Title: Protein content of whole 11-day-old wild-type Arabidopsis thaliana seedlings [1-346 of 2081]

Whole 11-day-old wild-type Arabidopsis thaliana seedlings were ground in liquid nitrogen, and total protein was extracted, precipitated and digested for label-free LC-MS/MS. The seedlings served as the wild-type reference in a study of the GTPase YchF1 and the ribosomal protein RPS7, which interact with each other.

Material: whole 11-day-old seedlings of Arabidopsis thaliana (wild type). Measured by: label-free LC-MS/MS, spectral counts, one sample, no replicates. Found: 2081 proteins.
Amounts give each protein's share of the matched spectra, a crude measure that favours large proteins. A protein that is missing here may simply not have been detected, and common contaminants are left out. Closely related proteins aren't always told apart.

1. rbcL (Ribulose bisphosphate carboxylase large chain); 1.1%
2. RCA (Ribulose bisphosphate carboxylase/oxygenase activase, chloroplastic); 0.51%
3. BGLU23 (Beta-glucosidase 23); 0.51%
4. RBCS-2B (Ribulose bisphosphate carboxylase small subunit 2B, chloroplastic); 0.5%
5. atpB (ATP synthase subunit beta, chloroplastic); 0.47%
6. At4g23670 (AT4G23670 protein); 0.43%
7. GAPC1 (Glyceraldehyde-3-phosphate dehydrogenase GAPC1, cytosolic); 0.38%
8. NAI2 (TSA1-like protein); 0.34%
9. A1 (Elongation factor 1-alpha 1); 0.32%
10. HSP90-3 (Heat shock protein 90-3); 0.3%
11. PSBO1 (Oxygen-evolving enhancer protein 1-1, chloroplastic); 0.3%
12. PGK1 (Phosphoglycerate kinase 1, chloroplastic); 0.3%
13. LHB1B1 (Chlorophyll a-b binding protein, chloroplastic); 0.29%
14. PSBP1 (Oxygen-evolving enhancer protein 2-1, chloroplastic); 0.28%
15. PBP1 (PYK10-binding protein 1); 0.27%
16. BCA2 (Beta carbonic anhydrase 2, chloroplastic); 0.26%
17. LOS1 (Elongation factor 2); 0.26%
18. CLPC1 (Chaperone protein ClpC1, chloroplastic); 0.25%
19. LOX2 (Lipoxygenase 2, chloroplastic); 0.23%
20. HSP90-7 (Endoplasmin homolog); 0.22%
21. At5g08670 (ATP synthase subunit beta-1, mitochondrial); 0.22%
22. HSP70-6 (Heat shock 70 kDa protein 6, chloroplastic); 0.22%
23. GLN2 (Glutamine synthetase, chloroplastic/mitochondrial); 0.22%
24. METK4 (S-adenosylmethionine synthase 4); 0.22%
25. LHCB5 (Chlorophyll a-b binding protein CP26, chloroplastic); 0.22%
26. TUFA (Elongation factor Tu, chloroplastic); 0.21%
27. ENO2 (Bifunctional enolase 2/transcriptional activator); 0.21%
28. HSP70-1 (Heat shock 70 kDa protein 1); 0.21%
29. CRC (12S seed storage protein CRC); 0.21%
30. TKL-1 (Transketolase-1, chloroplastic); 0.21%
31. At4g21280 (16 kDa subunit of oxygen evolving system of photosystem II); 0.21%
32. atpA (ATP synthase subunit alpha, chloroplastic); 0.21%
33. CDC48A (Cell division control protein 48 homolog A); 0.21%
34. PETs (Polyprotein of EF-Ts, chloroplastic); 0.21%
35. VHA-A (V-type proton ATPase catalytic subunit A); 0.2%
36. TUBB3 (Tubulin beta-3 chain); 0.2%
37. SHM1 (Serine hydroxymethyltransferase 1, mitochondrial); 0.2%
38. psbB (Photosystem II CP47 reaction center protein); 0.2%
39. GAPB (Glyceraldehyde-3-phosphate dehydrogenase GAPB, chloroplastic); 0.19%
40. FTSH2 (ATP-dependent zinc metalloprotease FTSH 2, chloroplastic); 0.19%
41. HSP90-5 (Heat shock protein 90-5, chloroplastic); 0.19%
42. PDIL1-1 (Protein disulfide isomerase-like 1-1); 0.19%
43. BIP2 (Heat shock 70 kDa protein BIP2); 0.18%
44. FBA8 (Fructose-bisphosphate aldolase 8, cytosolic); 0.18%
45. CPN60B1 (Chaperonin 60 subunit beta 1, chloroplastic); 0.18%
46. psaD1 (Photosystem I reaction center subunit II-1, chloroplastic); 0.18%
47. MS1 (5-methyltetrahydropteroyltriglutamate--homocysteine methyltransferase 1); 0.18%
48. GAPA1 (Glyceraldehyde-3-phosphate dehydrogenase GAPA1, chloroplastic); 0.18%
49. NSP1 (Thiohydroximate-O-sulfate sulfur/sulfate-lyase (nitrile-forming) NSP1); 0.17%
50. CPN60A1 (Chaperonin 60 subunit alpha 1, chloroplastic); 0.17%
51. JAL22 (Jacalin-related lectin 22); 0.17%
52. JAL34 (Jacalin-related lectin 34); 0.16%
53. PTAC16 (Protein PLASTID TRANSCRIPTIONALLY ACTIVE 16, chloroplastic); 0.16%
54. ANN1 (Annexin D1); 0.16%
55. JAL33 (Jacalin-related lectin 33); 0.16%
56. FBA2 (Fructose-bisphosphate aldolase 2, chloroplastic); 0.16%
57. AHA2 (ATPase 2, plasma membrane-type); 0.16%
58. CYP20-3 (Peptidyl-prolyl cis-trans isomerase CYP20-3, chloroplastic); 0.16%
59. CICDH (Cytosolic isocitrate dehydrogenase [NADP]); 0.16%
60. GDCST (Aminomethyltransferase, mitochondrial); 0.16%
61. SAHH1 (Adenosylhomocysteinase 1); 0.16%
62. GSTU19 (Glutathione S-transferase U19); 0.16%
63. PGK3 (Phosphoglycerate kinase 3, cytosolic); 0.16%
64. ARP1 (Large ribosomal subunit protein uL3z); 0.16%
65. HSP70-15 (Heat shock 70 kDa protein 15); 0.16%
66. RBCS-1A (Ribulose bisphosphate carboxylase small subunit 1A, chloroplastic); 0.16%
67. APX1 (L-ascorbate peroxidase 1, cytosolic); 0.15%
68. GLU1 (Ferredoxin-dependent glutamate synthase 1, chloroplastic/mitochondrial); 0.15%
69. CTIMC (Triosephosphate isomerase, cytosolic); 0.15%
70. TUBA2 (Tubulin alpha-2 chain); 0.15%
71. GLDP1 (Glycine dehydrogenase (decarboxylating) 1, mitochondrial); 0.15%
72. GLO1 (Glycolate oxidase 1); 0.15%
73. At2g21870 (Probable ATP synthase 24 kDa subunit, mitochondrial); 0.15%
74. FTSH5 (ATP-dependent zinc metalloprotease FTSH 5, chloroplastic); 0.15%
75. VHA-B1 (V-type proton ATPase subunit B1); 0.15%
76. PSBQ2 (Oxygen-evolving enhancer protein 3-2, chloroplastic); 0.15%
77. At1g32060 (Phosphoribulokinase, chloroplastic); 0.15%
78. CAC3 (Acetyl-coenzyme A carboxylase carboxyl transferase subunit alpha, chloroplastic); 0.14%
79. NIR1 (Ferredoxin--nitrite reductase, chloroplastic); 0.14%
80. MPPbeta (Probable mitochondrial-processing peptidase subunit beta, mitochondrial); 0.14%
81. ATPC1 (ATP synthase gamma chain 1, chloroplastic); 0.14%
82. MDH1 (Malate dehydrogenase 1, cytoplasmic); 0.14%
83. CSP41B (Chloroplast stem-loop binding protein of 41 kDa b, chloroplastic); 0.14%
84. CPN60 (Chaperonin CPN60, mitochondrial); 0.14%
85. ANN2 (Annexin D2); 0.14%
86. PATL1 (Patellin-1); 0.14%
87. FKBP62 (Peptidyl-prolyl cis-trans isomerase FKBP62); 0.14%
88. psbC (Photosystem II CP43 reaction center protein); 0.14%
89. GGAT1 (Glutamate--glyoxylate aminotransferase 1); 0.14%
90. LPD1 (Dihydrolipoyl dehydrogenase 1, mitochondrial); 0.14%
91. ACO3 (Aconitate hydratase 3, mitochondrial); 0.14%
92. HPR (Glycerate dehydrogenase HPR, peroxisomal); 0.14%
93. CAT2 (Catalase-2); 0.14%
94. SHM4 (Serine hydroxymethyltransferase 4); 0.14%
95. RGP1 (UDP-arabinopyranose mutase 1); 0.14%
96. AAC1 (ADP,ATP carrier protein 1, mitochondrial); 0.13%
97. YchF1 (Obg-like ATPase 1); 0.13%
98. CPEFG (Elongation factor G, chloroplastic); 0.13%
99. PGD3 (6-phosphogluconate dehydrogenase, decarboxylating 3, chloroplastic); 0.13%
100. NIT1 (Nitrilase 1); 0.13%
101. GLL23 (Inactive GDSL esterase/lipase-like protein 23); 0.13%
102. LFNR1 (Ferredoxin--NADP reductase, leaf isozyme 1, chloroplastic); 0.13%
103. GRF1 (14-3-3-like protein GF14 chi); 0.13%
104. CSP41A (Chloroplast stem-loop binding protein of 41 kDa a, chloroplastic); 0.13%
105. RPL7AA (Large ribosomal subunit protein eL8z); 0.13%
106. MTHFR1 (Methylenetetrahydrofolate reductase (NADH) 1); 0.13%
107. PGM2 (Probable 2,3-bisphosphoglycerate-independent phosphoglycerate mutase 2); 0.13%
108. TIG (Trigger factor-like protein TIG, Chloroplastic); 0.13%
109. SAM2 (S-adenosylmethionine synthase 2); 0.13%
110. PORB (Protochlorophyllide reductase B, chloroplastic); 0.13%
111. AN1_LOCUS1714 (Chlorophyll a-b binding protein, chloroplastic); 0.13%
112. MDAR5 (Monodehydroascorbate reductase, chloroplastic/mitochondrial); 0.13%
113. XYL1 (Alpha-xylosidase 1); 0.13%
114. CHLI1 (Magnesium-chelatase subunit ChlI-1, chloroplastic); 0.13%
115. TGG1 (Myrosinase 1); 0.12%
116. UGP2 (UTP--glucose-1-phosphate uridylyltransferase 2); 0.12%
117. PICC (Early endosome antigen); 0.12%
118. OOP (Organellar oligopeptidase A, chloroplastic/mitochondrial); 0.12%
119. CLPB3 (Chaperone protein ClpB3, chloroplastic); 0.12%
120. At3g05900 (Neurofilament protein-like protein); 0.12%
121. At1g23190 (Probable phosphoglucomutase, cytoplasmic 1); 0.12%
122. At3g55800 (Sedoheptulose-1,7-bisphosphatase, chloroplastic); 0.12%
123. DHAR1 (Glutathione S-transferase DHAR1, mitochondrial); 0.12%
124. VHA-E1 (V-type proton ATPase subunit E1); 0.12%
125. LAP1 (Leucine aminopeptidase 1); 0.12%
126. CPN20 (20 kDa chaperonin, chloroplastic); 0.12%
127. PED1 (3-ketoacyl-CoA thiolase 2, peroxisomal); 0.12%
128. PGDH1 (D-3-phosphoglycerate dehydrogenase 1, chloroplastic); 0.12%
129. SIR (Assimilatory sulfite reductase (ferredoxin), chloroplastic); 0.12%
130. TSN2 (Ribonuclease TUDOR 2); 0.12%
131. MLP34 (MLP-like protein 34); 0.12%
132. CRB (12S seed storage protein CRB); 0.12%
133. BGLU22 (Beta-glucosidase 22); 0.12%
134. HSP70-9 (Heat shock 70 kDa protein 9, mitochondrial); 0.12%
135. PATL2 (Patellin-2); 0.12%
136. RPL5B (Large ribosomal subunit protein uL18y); 0.11%
137. ACT2 (Actin-2); 0.11%
138. PLDALPHA1 (Phospholipase D alpha 1); 0.11%
139. BGLU44 (Beta-glucosidase 44); 0.11%
140. GSTF9 (Glutathione S-transferase F9); 0.11%
141. CAT3 (Catalase-3); 0.11%
142. TIC110 (Protein TIC110, chloroplastic); 0.11%
143. ASP5 (Aspartate aminotransferase, chloroplastic); 0.11%
144. PPC1 (Phosphoenolpyruvate carboxylase 1); 0.11%
145. CPX1 (Coproporphyrinogen-III oxidase 1, chloroplastic); 0.11%
146. RFNR1 (Ferredoxin--NADP reductase, root isozyme 1, chloroplastic); 0.11%
147. RPS4A (Small ribosomal subunit protein eS4z); 0.11%
148. At5g28840 (GDP-mannose 3,5-epimerase); 0.11%
149. At2g31390 (Probable fructokinase-1); 0.11%
150. EIF4A1 (Eukaryotic initiation factor 4A-1); 0.11%
151. ADH2 (Alcohol dehydrogenase class-3); 0.11%
152. OASA1 (Cysteine synthase 1); 0.11%
153. ADK1 (Adenosine kinase 1); 0.11%
154. RPT1A (26S proteasome regulatory subunit 7 homolog A); 0.11%
155. OMT1 (Flavone 3'-O-methyltransferase 1); 0.11%
156. HCF136 (Photosystem II stability/assembly factor HCF136, chloroplastic); 0.11%
157. ASP1 (Aspartate aminotransferase, mitochondrial); 0.1%
158. PDIL1-2 (Protein disulfide isomerase-like 1-2); 0.1%
159. RPS3C (Small ribosomal subunit protein uS3x); 0.1%
160. JAL35 (Jacalin-related lectin 35); 0.1%
161. HSP90-1 (Heat shock protein 90-1); 0.1%
162. CHLP (Geranylgeranyl diphosphate reductase, chloroplastic); 0.1%
163. ALDH11A3 (NADP-dependent glyceraldehyde-3-phosphate dehydrogenase); 0.1%
164. PAB2 (Polyadenylate-binding protein 2); 0.1%
165. At3g52300 (ATP synthase subunit d, mitochondrial); 0.1%
166. At3g26450 (Major latex protein, putative); 0.1%
167. MDAR1 (Monodehydroascorbate reductase 1, peroxisomal); 0.1%
168. DRP2B (Dynamin-2B); 0.1%
169. AOR (NADPH-dependent alkenal/one oxidoreductase, chloroplastic); 0.1%
170. BCA1 (Beta carbonic anhydrase 1, chloroplastic); 0.1%
171. VDAC3 (Mitochondrial outer membrane protein porin 3); 0.1%
172. APS1 (ATP sulfurylase 1, chloroplastic); 0.1%
173. LFNR2 (Ferredoxin--NADP reductase, leaf isozyme 2, chloroplastic); 0.098%
174. CAD9 (Probable cinnamyl alcohol dehydrogenase 9); 0.098%
175. RPS2C (Small ribosomal subunit protein uS5x); 0.098%
176. CYP74A (Allene oxide synthase, chloroplastic); 0.098%
177. CRA1 (12S seed storage protein CRA1); 0.098%
178. RPL9B (Large ribosomal subunit protein uL6z/uL6y); 0.098%
179. petA (Cytochrome f); 0.098%
180. AMC4 (Metacaspase-4); 0.098%
181. AT9943_LOCUS9383 ((thale cress) hypothetical protein); 0.098%
182. APXS (L-ascorbate peroxidase S, chloroplastic/mitochondrial); 0.098%
183. MLP328 (MLP-like protein 328); 0.098%
184. TIM (Triosephosphate isomerase, chloroplastic); 0.098%
185. CAM1 (Calmodulin-1); 0.098%
186. CAC2 (Biotin carboxylase, chloroplastic); 0.098%
187. RPL6A (Large ribosomal subunit protein eL6z); 0.098%
188. AXX17_At1g09210 (Uncharacterized protein); 0.094%
189. XYLA (Xylose isomerase); 0.094%
190. At1g53240 (Malate dehydrogenase 1, mitochondrial); 0.094%
191. PGLP1B (Phosphoglycolate phosphatase 1B, chloroplastic); 0.094%
192. RPL4D (Large ribosomal subunit protein uL4y); 0.094%
193. KAS1 (3-oxoacyl-[acyl-carrier-protein] synthase I, chloroplastic); 0.094%
194. psaB (Photosystem I P700 chlorophyll a apoprotein A2); 0.094%
195. PPA6 (Soluble inorganic pyrophosphatase 6, chloroplastic); 0.094%
196. GSTF8 (Glutathione S-transferase F8, chloroplastic); 0.094%
197. At4g23680 (Bet v I/Major latex protein domain-containing protein); 0.094%
198. RPSaA (Small ribosomal subunit protein uS2z); 0.094%
199. GSTF6 (Glutathione S-transferase F6); 0.094%
200. PGD2 (6-phosphogluconate dehydrogenase, decarboxylating 2); 0.094%
201. SQD1 (UDP-sulfoquinovose synthase, chloroplastic); 0.094%
202. MFP1 (MAR-binding filament-like protein 1); 0.094%
203. CYP18-3 (Peptidyl-prolyl cis-trans isomerase CYP18-3); 0.094%
204. LHCB4.2 (Chlorophyll a-b binding protein CP29.2, chloroplastic); 0.094%
205. VDAC2 (Mitochondrial outer membrane protein porin 2); 0.094%
206. FDH1 (Formate dehydrogenase, chloroplastic/mitochondrial); 0.094%
207. MPPalpha1 (Probable mitochondrial-processing peptidase subunit alpha-1, mitochondrial); 0.094%
208. ATHA2-1 (F17A17.37 protein); 0.089%
209. psaA (Photosystem I P700 chlorophyll a apoprotein A1); 0.089%
210. METK3 (S-adenosylmethionine synthase 3); 0.089%
211. EBP1 (ERBB-3 BINDING PROTEIN 1); 0.089%
212. GLN1-2 (Glutamine synthetase cytosolic isozyme 1-2); 0.089%
213. CYSC1 (Bifunctional L-3-cyanoalanine synthase/cysteine synthase C1, mitochondrial); 0.089%
214. RACK1A (Small ribosomal subunit protein RACK1z); 0.089%
215. RPL18AB (Large ribosomal subunit protein eL20y); 0.089%
216. At1g57720 (Probable elongation factor 1-gamma 2); 0.089%
217. ACO2 (Aconitate hydratase 2, mitochondrial); 0.089%
218. CCT3 (T-complex protein 1 subunit gamma); 0.089%
219. At3g13930 (Dihydrolipoyllysine-residue acetyltransferase component 2 of pyruvate dehydrogenase complex, mitochondrial); 0.089%
220. HEMC (Porphobilinogen deaminase, chloroplastic); 0.089%
221. MDAR2 (Monodehydroascorbate reductase 2); 0.089%
222. HOP1 (Hsp70-Hsp90 organizing protein 1); 0.089%
223. TGG2 (Myrosinase 2); 0.089%
224. GDI2 (Guanosine nucleotide diphosphate dissociation inhibitor 2); 0.089%
225. LPD2 (Dihydrolipoyl dehydrogenase 2, chloroplastic); 0.089%
226. PDIL1-4 (Protein disulfide isomerase-like 1-4); 0.089%
227. At3g47520 (Malate dehydrogenase, chloroplastic); 0.089%
228. DOX1 (Alpha-dioxygenase 1); 0.089%
229. RPL13B (Large ribosomal subunit protein eL13z); 0.085%
230. At2g37660 (Uncharacterized protein At2g37660, chloroplastic); 0.085%
231. F9D12.8 (F9D12.8 protein); 0.085%
232. HSP90-6 (Heat shock protein 90-6, mitochondrial); 0.085%
233. At5g27470 (Serine--tRNA ligase, cytoplasmic); 0.085%
234. AN1_LOCUS7698 (Bifunctional inhibitor/plant lipid transfer protein/seed storage helical domain-containing protein); 0.085%
235. RPS7C (Small ribosomal subunit protein eS7x); 0.085%
236. RPS6B (Small ribosomal subunit protein eS6y); 0.085%
237. At1g30230 (Elongation factor 1-delta 1); 0.085%
238. ERD14 (Dehydrin ERD14); 0.085%
239. TRX3 (Thioredoxin H3); 0.085%
240. PPI1 (Proton pump-interactor 1); 0.085%
241. RPT5A (26S proteasome regulatory subunit 6A homolog A); 0.085%
242. RPL7B (Large ribosomal subunit protein uL30y); 0.085%
243. At1g13930 (Nodulin-related protein 2); 0.085%
244. RPS8A (Small ribosomal subunit protein eS8z); 0.085%
245. PSAT1 (Phosphoserine aminotransferase 1, chloroplastic); 0.085%
246. MET1 (Protein MET1, chloroplastic); 0.085%
247. At5g58330 (Malate dehydrogenase [NADP], chloroplastic); 0.085%
248. At3g11710 (Lysine--tRNA ligase, cytoplasmic); 0.085%
249. DJ1A (Protein DJ-1 homolog A); 0.085%
250. CCT7 (T-complex protein 1 subunit eta); 0.085%
251. PDIL2-1 (Protein disulfide-isomerase like 2-1); 0.085%
252. RH11 (DEAD-box ATP-dependent RNA helicase 11); 0.085%
253. DRP1A (Phragmoplastin DRP1A); 0.081%
254. PRXIIE (Peroxiredoxin-2E, chloroplastic); 0.081%
255. GSTU20 (Glutathione S-transferase U20); 0.081%
256. atpF (ATP synthase subunit b, chloroplastic); 0.081%
257. PSAN (Photosystem I reaction center subunit N, chloroplastic); 0.081%
258. RPL3A (Large ribosomal subunit protein uL3c); 0.081%
259. RPL1 (Large ribosomal subunit protein uL1c); 0.081%
260. PCAP1 (Plasma membrane-associated cation-binding protein 1); 0.081%
261. RPL23A (Large ribosomal subunit protein uL14x/uL14z/uL14y); 0.081%
262. COR47 (Dehydrin COR47); 0.081%
263. AT9943_LOCUS17832 (N-acyl-aliphatic-L-amino acid amidohydrolase); 0.081%
264. PME3 (Pectinesterase/pectinesterase inhibitor 3); 0.081%
265. CRT1 (Calreticulin-1); 0.081%
266. BCA4 (Beta carbonic anhydrase 4); 0.081%
267. SBP1 (Selenium-binding protein 1); 0.081%
268. HSP70-3 (Heat shock 70 kDa protein 3); 0.081%
269. At2g20420 (Succinate--CoA ligase [ADP-forming] subunit beta, mitochondrial); 0.081%
270. ADG2 (Glucose-1-phosphate adenylyltransferase large subunit 1, chloroplastic); 0.081%
271. At2g19940 (Probable N-acetyl-gamma-glutamyl-phosphate reductase, chloroplastic); 0.081%
272. GSA2 (Glutamate-1-semialdehyde 2,1-aminomutase 2, chloroplastic); 0.081%
273. RHM1 (Trifunctional UDP-glucose 4,6-dehydratase/UDP-4-keto-6-deoxy-D-glucose 3,5-epimerase/UDP-4-keto-L-rhamnose-reductase RHM1); 0.081%
274. PER45 (Peroxidase 45); 0.081%
275. PRXIIB (Peroxiredoxin-2B); 0.076%
276. MSD1 (Superoxide dismutase [Mn] 1, mitochondrial); 0.076%
277. CHLD (Magnesium-chelatase subunit ChlD, chloroplastic); 0.076%
278. TOC75-3 (Protein TOC75-3, chloroplastic); 0.076%
279. OPR1 (12-oxophytodienoate reductase 1); 0.076%
280. GLL22 (GDSL esterase/lipase 22); 0.076%
281. CFBP1 (Fructose-1,6-bisphosphatase 1, chloroplastic); 0.076%
282. CAS (Calcium sensing receptor, chloroplastic); 0.076%
283. PRXQ (Peroxiredoxin Q, chloroplastic); 0.076%
284. RGGC (RGG repeats nuclear RNA binding protein C); 0.076%
285. RPL8A (Large ribosomal subunit protein uL2z); 0.076%
286. At1g78850 (EP1-like glycoprotein 3); 0.076%
287. HSP70-7 (Heat shock 70 kDa protein 7, chloroplastic); 0.076%
288. TIF3I1 (Eukaryotic translation initiation factor 3 subunit I); 0.076%
289. AN1_LOCUS363 (Peptidase A1 domain-containing protein); 0.076%
290. PGM1 (2,3-bisphosphoglycerate-independent phosphoglycerate mutase 1); 0.076%
291. CCT1 (T-complex protein 1 subunit alpha); 0.076%
292. RH56 (DEAD-box ATP-dependent RNA helicase 56); 0.076%
293. VHA-C (V-type proton ATPase subunit C); 0.076%
294. AXS2 (UDP-D-apiose/UDP-D-xylose synthase 2); 0.076%
295. PAB8 (Polyadenylate-binding protein 8); 0.076%
296. PMDH2 (Malate dehydrogenase 2, peroxisomal); 0.076%
297. PPOX1 (Protoporphyrinogen oxidase 1, chloroplastic); 0.076%
298. DIM (Delta(24)-sterol reductase); 0.076%
299. CNX1 (Calnexin homolog 1); 0.076%
300. RPL6 (Large ribosomal subunit protein uL6c); 0.076%
301. AAE3 (Oxalate--CoA ligase); 0.076%
302. APX3 (L-ascorbate peroxidase 3); 0.076%
303. DHAR3 (Glutathione S-transferase DHAR3, chloroplastic); 0.076%
304. CBBY (CBBY-like protein); 0.076%
305. TOC159 (Translocase of chloroplast 159, chloroplastic); 0.076%
306. HOP3 (Hsp70-Hsp90 organizing protein 3); 0.076%
307. CYP38 (Peptidyl-prolyl cis-trans isomerase CYP38, chloroplastic); 0.072%
308. STR4 (Rhodanese-like domain-containing protein 4, chloroplastic); 0.072%
309. BGLU18 (Beta-D-glucopyranosyl abscisate beta-glucosidase); 0.072%
310. RPS27AB (Ubiquitin-ribosomal protein eS31y fusion protein); 0.072%
311. At4g37300 ((thale cress) hypothetical protein); 0.072%
312. CYP19-1 (Peptidyl-prolyl cis-trans isomerase CYP19-1); 0.072%
313. MLP329 (MLP-like protein 329); 0.072%
314. CBR2 (NADH-cytochrome b5 reductase-like protein); 0.072%
315. HSP70-10 (Heat shock 70 kDa protein 10, mitochondrial); 0.072%
316. VHA-D (V-type proton ATPase subunit D); 0.072%
317. ELF5A-2 (Eukaryotic translation initiation factor 5A-2); 0.072%
318. VLN2 (Villin-2); 0.072%
319. HOP2 (Hsp70-Hsp90 organizing protein 2); 0.072%
320. petC (Cytochrome b6-f complex iron-sulfur subunit, chloroplastic); 0.072%
321. OASB (Cysteine synthase, chloroplastic/chromoplastic); 0.072%
322. At3g58610 (Ketol-acid reductoisomerase, chloroplastic); 0.072%
323. RD29A (Low-temperature-induced 78 kDa protein); 0.072%
324. JAL11 (Jacalin-related lectin 11); 0.072%
325. NMT2 (Phosphoethanolamine N-methyltransferase 2); 0.072%
326. IIL1 (3-isopropylmalate dehydratase large subunit, chloroplastic); 0.072%
327. At3g12390 (Nascent polypeptide-associated complex subunit alpha-like protein 1); 0.072%
328. RPS5B (Small ribosomal subunit protein uS7y); 0.072%
329. RPT3 (26S proteasome regulatory subunit 6B homolog); 0.072%
330. RPT2A (26S proteasome regulatory subunit 4 homolog A); 0.072%
331. SDH (Sorbitol dehydrogenase); 0.072%
332. PYD1 (Dihydropyrimidine dehydrogenase (NADP(+)), chloroplastic); 0.072%
333. DAP (LL-diaminopimelate aminotransferase, chloroplastic); 0.072%
334. BTR1 (Protein BTR1); 0.072%
335. ALDH2B4 (Aldehyde dehydrogenase family 2 member B4, mitochondrial); 0.072%
336. FBA6 (Fructose-bisphosphate aldolase 6, cytosolic); 0.072%
337. FBA3 (Fructose-bisphosphate aldolase 3, chloroplastic); 0.072%
338. AT9943_LOCUS20388 (Small ribosomal subunit protein bS1c); 0.072%
339. ANN4 (Annexin D4); 0.072%
340. P5CSA (Delta-1-pyrroline-5-carboxylate synthase A); 0.072%
341. THF1 (Protein THYLAKOID FORMATION 1, chloroplastic); 0.072%
342. VLN3 (Villin-3); 0.072%
343. At1g29880 (Glycine--tRNA ligase, mitochondrial 1); 0.072%
344. AT9943_LOCUS7 (Pyruvate dehydrogenase E1 component subunit alpha); 0.072%
345. PURA (Adenylosuccinate synthetase, chloroplastic); 0.072%
346. ACBP6 (Acyl-CoA-binding domain-containing protein 6); 0.072%

Photosynthetic proteins dominate the top, led by the Rubisco large chain, Rubisco activase and small subunit, chloroplast ATP synthase and the oxygen-evolving complex. Also near the top are the ER-body beta-glucosidase BGLU23 (PYK10) with its partners NAI2 and PBP1, which are typical of young seedlings and roots. The 12S seed storage protein CRC is still detected, probably left over from the seed. Values are each protein's share of the spectral counts, not absolute amounts.